# rskn-1 – Putative ribosomal protein S6 kinase alpha-1 in Caenorhabditis elegans [Q21734]

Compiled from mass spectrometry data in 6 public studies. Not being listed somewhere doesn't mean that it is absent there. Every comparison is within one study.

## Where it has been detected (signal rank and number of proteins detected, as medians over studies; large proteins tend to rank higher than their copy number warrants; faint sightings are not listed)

- L4 larva — rank 1500 of 6000 (1 study)
- whole animal — rank 3000 of 6000 (1 study)

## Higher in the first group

- young adult Caenorhabditis elegans worms | vhl-1(ok161) mutant vs wild type | 5.6x (n=3)
- 1-day-old adult Caenorhabditis elegans wild-type worms | cisplatin (300 ug/ml, 6 h) vs untreated | 1.8x (n=4)

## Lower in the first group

- whole adult Caenorhabditis elegans worms fed E. coli HT115 | tif-1A RNAi vs control RNAi at adult day 12 | 1.5x (n=5)
- whole adult Caenorhabditis elegans worms fed E. coli HT115 | ncl-1 RNAi vs control RNAi at adult day 2 | 1.5x (n=5)
- whole adult Caenorhabditis elegans worms fed E. coli HT115 | adult day 12 vs adult day 2, both control RNAi | 2.1x (n=5)

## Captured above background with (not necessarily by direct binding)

- TurboID proximity-labelling pull-downs from adult Caenorhabditis elegans | TurboID::NPP-14 pull-down vs TurboID::PIE-1 3'UTR control | 17x (n=3)